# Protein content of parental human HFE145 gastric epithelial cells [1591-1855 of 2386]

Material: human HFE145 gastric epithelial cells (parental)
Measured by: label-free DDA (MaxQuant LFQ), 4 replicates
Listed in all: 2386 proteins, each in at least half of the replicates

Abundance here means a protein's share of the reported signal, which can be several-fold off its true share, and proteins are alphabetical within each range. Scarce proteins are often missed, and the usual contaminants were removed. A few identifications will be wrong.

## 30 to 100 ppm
ATP-binding cassette sub-family F member 3 (ABCF3); sn-1-specific diacylglycerol lipase ABHD11 (ABHD11); Costars family protein ABRACL (ABRACL); Medium-chain specific acyl-CoA dehydrogenase, mitochondrial (ACADM); Acyl-coenzyme A synthetase ACSM3, mitochondrial (ACSM3); Disintegrin and metalloproteinase domain-containing protein 9 (ADAM9); 1-acyl-sn-glycerol-3-phosphate acyltransferase gamma (AGPAT3); Type-1 angiotensin II receptor-associated protein (AGTRAP).
Fructose-bisphosphate aldolase C (ALDOC); AP-2 complex subunit sigma (AP2S1); AP-3 complex subunit mu-1 (AP3M1); DCC-interacting protein 13-alpha (APPL1); ADP-ribosylation factor-like protein 2 (ARL2); ADP-ribosylation factor-like protein 3 (ARL3); cAMP-regulated phosphoprotein 19 (ARPP19); Asparagine synthetase [glutamine-hydrolyzing] (ASNS).
Ubiquitin-like-conjugating enzyme ATG3 (ATG3); Atlastin-2 (ATL2); Calcium-transporting ATPase type 2C member 1 (ATP2C1); Renin receptor (ATP6AP2); Galactosylgalactosylxylosylprotein 3-beta-glucuronosyltransferase 3 (B3GAT3); BRCA2 and CDKN1A-interacting protein (BCCIP); Mitochondrial chaperone BCS1 (BCS1L); Calcium/calmodulin-dependent protein kinase type II subunit delta (CAMK2D).
Calcium-regulated heat-stable protein 1 (CARHSP1); Histone-arginine methyltransferase CARM1 (CARM1); Coiled-coil domain-containing protein 22 (CCDC22); Mitochondrial potassium channel (CCDC51); CD70 antigen (CD70); Serine/threonine-protein kinase MRCK beta (CDC42BPB); Charged multivesicular body protein 1a (CHMP1A); Clathrin light chain A (CLTA).
CKLF-like MARVEL transmembrane domain-containing protein 6 (CMTM6); Cytosolic non-specific dipeptidase (CNDP2); CCR4-NOT transcription complex subunit 9 (CNOT9); Bifunctional coenzyme A synthase (COASY); COMM domain-containing protein 9 (COMMD9); COP9 signalosome complex subunit 5 (COPS5); COP9 signalosome complex subunit 8 (COPS8); Oxygen-dependent coproporphyrinogen-III oxidase, mitochondrial (CPOX).
Carnitine O-acetyltransferase (CRAT); Casein kinase I isoform alpha (CSNK1A1); CTP synthase 1 (CTPS1); NADH-cytochrome b5 reductase 1 (CYB5R1); Aspartate--tRNA ligase, mitochondrial (DARS2); Discoidin, CUB and LCCL domain-containing protein 2 (DCBLD2); Putative hydrolase DDAH2 (DDAH2); Sphingolipid delta(4)-desaturase DES1 (DEGS1).
Density-regulated protein (DENR); ATP-dependent RNA helicase DHX30 (DHX30); Protein diaphanous homolog 2 (DIAPH2); DnaJ homolog subfamily C member 1 (DNAJC1); Dipeptidyl peptidase 4 (DPP4); Protein C-mannosyl-transferase DPY19L1 (DPY19L1); Deoxyuridine 5'-triphosphate nucleotidohydrolase, mitochondrial (DUT); Enoyl-CoA delta isomerase 1, mitochondrial (ECI1).
Evolutionarily conserved signaling intermediate in Toll pathway, mitochondrial (ECSIT); Enhancer of mRNA-decapping protein 3 (EDC3); Protein EFR3 homolog A (EFR3A); Eukaryotic translation initiation factor 3 subunit J (EIF3J); Ephrin type-B receptor 4 (EPHB4/EPHB3); S-formylglutathione hydrolase (ESD); Exocyst complex component 6B (EXOC6B); Fatty acid-binding protein 5 (FABP5).
Oxaloacetate tautomerase FAHD1, mitochondrial (FAHD1); Protein FAM98A (FAM98A); FERM, ARHGEF and pleckstrin domain-containing protein 1 (FARP1); F-box DNA helicase 1 (FBH1); Farnesyl pyrophosphate synthase (FDPS); Formin-like protein 1 (FMNL1); Gamma-aminobutyric acid receptor-associated protein (GABARAP); Elongation factor G, mitochondrial (GFM1).
ARF GTPase-activating protein GIT1 (GIT1); Beta-galactosidase (GLB1); Dihydroxyacetone phosphate acyltransferase (GNPAT); Golgin subfamily A member 4 (GOLGA4); Golgi SNAP receptor complex member 2 (GOSR2); Phospholipid hydroperoxide glutathione peroxidase GPX4 (GPX4); Growth factor receptor-bound protein 2 (GRB2); Glycogen synthase kinase-3 beta (GSK3B).
Glutathione S-transferase omega-1 (GSTO1); General transcription factor IIF subunit 1 (GTF2F1); 3-hydroxyisobutyrate dehydrogenase, mitochondrial (HIBADH); Huntingtin-interacting protein 1-related protein (HIP1R); Heterogeneous nuclear ribonucleoprotein D-like (HNRNPDL); Protein Hook homolog 3 (HOOK3); GTPase HRas (HRAS); Heparan sulfate 2-O-sulfotransferase 1 (HS2ST1).
Heat shock 70 kDa protein 14 (HSPA14); Protein-S-isoprenylcysteine O-methyltransferase (ICMT); Gamma-interferon-inducible protein 16 (IFI16); Alpha-ketoglutarate dehydrogenase component 4 (KGD4); Ragulator complex protein LAMTOR2 (LAMTOR2); La-related protein 4B (LARP4B); Lysocardiolipin acyltransferase 1 (LCLAT1); Lipase maturation factor 2 (LMF2).
Lysophosphatidylcholine acyltransferase 1 (LPCAT1); Volume-regulated anion channel subunit LRRC8A (LRRC8A); Leucine-rich repeat flightless-interacting protein 2 (LRRFIP2); Tyrosine-protein kinase Lyn (LYN); RRM domain-containing protein (M0QYT0); Protein mago nashi homolog 2 (MAGOHB); Endoplasmic reticulum mannosyl-oligosaccharide 1,2-alpha-mannosidase (MAN1B1); Microtubule-associated protein RP/EB family member 2 (MAPRE2).
E3 ubiquitin-protein ligase MARCHF5 (MARCHF5); Serine/threonine-protein kinase MARK2 (MARK2); DNA replication licensing factor MCM4 (MCM4); DNA replication licensing factor MCM5 (MCM5); Mapk-regulated corepressor-interacting protein 1 (MCRIP1); Mesoderm-specific transcript homolog protein (MEST); Mitofusin-2 (MFN2); Melanoma inhibitory activity protein 2 (MIA2).
E3 ubiquitin-protein ligase Midline-1 (MID1); MMS19 nucleotide excision repair protein homolog (MMS19); DBH-like monooxygenase protein 1 (MOXD1); 55 kDa erythrocyte membrane protein (MPP1); Large ribosomal subunit protein mL38 (MRPL38); Large ribosomal subunit protein mL41 (MRPL41); Small ribosomal subunit protein bS1m (MRPS28); mRNA turnover protein 4 homolog (MRTO4).
ATP synthase F(0) complex subunit 8 (MT-ATP8); Myotrophin (MTPN); Gamma-soluble NSF attachment protein (NAPG); Nicastrin (NCSTN); NADH dehydrogenase [ubiquinone] 1 alpha subcomplex subunit 6 (NDUFA6); NADH dehydrogenase [ubiquinone] 1 alpha subcomplex subunit 7 (NDUFA7); NADH dehydrogenase [ubiquinone] 1 alpha subcomplex assembly factor 2 (NDUFAF2); NADH dehydrogenase [ubiquinone] 1 beta subcomplex subunit 3 (NDUFB3).
NADH dehydrogenase [ubiquinone] 1 beta subcomplex subunit 5, mitochondrial (NDUFB5); NADH dehydrogenase [ubiquinone] iron-sulfur protein 4, mitochondrial (NDUFS4); NADH dehydrogenase [ubiquinone] iron-sulfur protein 7, mitochondrial (NDUFS7); Neurofibromin (NF1); Na(+)/H(+) exchange regulatory cofactor NHE-RF2 (NHERF2); Nucleolar protein 58 (NOP58); NSFL1 cofactor p47 (NSFL1C); RNA cytosine C(5)-methyltransferase NSUN2 (NSUN2).
FMR1-interacting protein NUFIP2 (NUFIP2); Ornithine aminotransferase, mitochondrial (OAT); Protein odr-4 homolog (ODR4); ORM1-like protein 2 (ORMDL2/ORMDL1); Osteoclast-stimulating factor 1 (OSTF1); Platelet-activating factor acetylhydrolase IB subunit alpha2 (PAFAH1B2); Phosphoenolpyruvate carboxykinase [GTP], mitochondrial (PCK2); Protein pelota homolog (PELO).
Peroxisomal membrane protein PEX14 (PEX14); ATP-dependent 6-phosphofructokinase, liver type (PFKL); GPI-anchor transamidase component PIGU (PIGU); 1-phosphatidylinositol 4,5-bisphosphate phosphodiesterase beta-4 (PLCB4); Pleckstrin homology domain-containing family O member 2 (PLEKHO2); Plexin-A1 (PLXNA1); Pyridoxine-5'-phosphate oxidase (PNPO); Polyribonucleotide nucleotidyltransferase 1, mitochondrial (PNPT1).
Podocalyxin (PODXL); Serum paraoxonase/arylesterase 2 (PON2); Liprin-beta-1 (PPFIBP1); Serine/threonine-protein phosphatase 2A catalytic subunit alpha isoform (PPP2CA/PPP2CB); Palmitoyl-protein thioesterase 1 (PPT1); Polyglutamine-binding protein 1 (PQBP1); 5'-AMP-activated protein kinase catalytic subunit alpha-1 (PRKAA1); 5'-AMP-activated protein kinase subunit gamma-1 (PRKAG1).
Phosphoribosyl pyrophosphate synthase-associated protein 1 (PRPSAP1); Presenilin-1 (PSEN1); Proteasome subunit alpha type-2 (PSMA2); Proteasome subunit alpha type-3 (PSMA3); Proteasome subunit beta type-3 (PSMB3); Proteasome subunit beta type-4 (PSMB4); Proteasome subunit beta type-5 (PSMB5); Proteasome assembly chaperone 1 (PSMG1).
Phosphatidylserine synthase 1 (PTDSS1); Phosphatidylserine synthase 2 (PTDSS2); Serine/threonine-protein phosphatase 2A activator (PTPA); Tyrosine-protein phosphatase non-receptor type 14 (PTPN14); Receptor-type tyrosine-protein phosphatase kappa (PTPRK); Pumilio homolog 1 (PUM1); Poliovirus receptor (PVR); Rab11 family-interacting protein 1 (RAB11FIP1).
Ras-related protein Rab-12 (RAB12); Ras-related protein Rab-32 (RAB32); mRNA export factor RAE1 (RAE1); RNA-binding protein Raly (RALY); Ras GTPase-activating protein 1 (RASA1); Ras GTPase-activating protein 3 (RASA3); RNA-binding protein 3 (RBM3); Receptor expression-enhancing protein 5 (REEP5).
Man(5)GlcNAc(2)-PP-dolichol translocation protein RFT1 (RFT1); GTP-binding protein Rheb (RHEB); Regulator of microtubule dynamics protein 3 (RMDN3); Protein XRP2 (RP2); Regulation of nuclear pre-mRNA domain-containing protein 1B (RPRD1B); Ribosomal protein S6 kinase alpha-1 (RPS6KA1); Secretory carrier-associated membrane protein 4 (SCAMP4); Retinoid-inducible serine carboxypeptidase (SCPEP1).
Stromal cell-derived factor 2 (SDF2); Succinate dehydrogenase cytochrome b560 subunit, mitochondrial (SDHC); Protein SEC13 homolog (SEC13); Protein transport protein Sec24A (SEC24A); Translocation protein SEC62 (SEC62); Nucleoporin SEH1 (SEH1L); Glia-derived nexin (SERPINE2); SH2 domain-containing protein 4A (SH2D4A).
SH3 domain-binding protein 4 (SH3BP4); Leucine-rich repeat protein SHOC-2 (SHOC2); Mitochondrial carnitine/acylcarnitine carrier protein (SLC25A20); Acetyl-coenzyme A transporter 1 (SLC33A1); Solute carrier family 35 member E1 (SLC35E1); Sodium-coupled neutral amino acid symporter 2 (SLC38A2); Anion exchange protein 2 (SLC4A2); Sodium/hydrogen exchanger 1 (SLC9A1).
Sarcolemmal membrane-associated protein (SLMAP); Mothers against decapentaplegic homolog 2 (SMAD2/SMAD3/SMAD9); Stromal membrane-associated protein 2 (SMAP2); Nonsense-mediated mRNA decay factor SMG9 (SMG9); Survival motor neuron protein (SMN1); Synaptosomal-associated protein 29 (SNAP29); Small nuclear ribonucleoprotein Sm D3 (SNRPD3); Sorbitol dehydrogenase (SORD).
SPATS2-like protein (SPATS2L); Cytospin-A (SPECC1L); Serrate RNA effector molecule homolog (SRRT); Signal transducer and activator of transcription 2 (STAT2); Metalloreductase STEAP3 (STEAP3); E3 ubiquitin-protein ligase CHIP (STUB1); Syntaxin-2 (STX2); Syntaxin-3 (STX3).
Syntaxin-8 (STX8); ATP-dependent RNA helicase SUPV3L1, mitochondrial (SUPV3L1); Small VCP/p97-interacting protein (SVIP); Synapse-associated protein 1 (SYAP1); Synaptogyrin-2 (SYNGR2); Synaptojanin-2 (SYNJ2); Alpha-globin transcription factor CP2 (TFCP2); Mitochondrial import inner membrane translocase subunit Tim23 (TIMM23/TIMM23B).
Mitochondrial import inner membrane translocase subunit Tim29 (TIMM29); TIP41-like protein (TIPRL); Talin-2 (TLN2); Transmembrane 9 superfamily member 1 (TM9SF1); Protein lifeguard 3 (TMBIM1); Transmembrane protein 126A (TMEM126A); Protein kish-A (TMEM167A); Transmembrane protein 245 (TMEM245).
Transmembrane protein 65 (TMEM65); DNA topoisomerase 1 (TOP1); DNA topoisomerase 2-alpha (TOP2A); Torsin-1B (TOR1B); Torsin-4A (TOR4A); Transformer-2 protein homolog beta (TRA2B); Translocator protein (TSPO); Tubulin beta-2A chain (TUBB2A).
Gamma-taxilin (TXLNG); Thioredoxin domain-containing protein 12 (TXNDC12); Thioredoxin-like protein 1 (TXNL1); Splicing factor U2AF 35 kDa subunit (U2AF1/U2AF1L4); Ubiquitin-conjugating enzyme E2 D3 (UBE2D3/UBE2D2); Ubiquitin-conjugating enzyme E2 K (UBE2K); UBX domain-containing protein 6 (UBXN6); UTP--glucose-1-phosphate uridylyltransferase (UGP2).
Ubiquitin carboxyl-terminal hydrolase 10 (USP10); Ubiquitin carboxyl-terminal hydrolase 5 (USP5); Vesicle-associated membrane protein 7 (VAMP7); Prefoldin subunit 3 (VBP1); Vacuolar protein sorting-associated protein 28 homolog (VPS28); Actin-binding protein WASF2 (WASF2); WASH complex subunit 5 (WASHC5); Tyrosine--tRNA ligase, mitochondrial (YARS2).
Zinc finger CCCH domain-containing protein 15 (ZC3H15).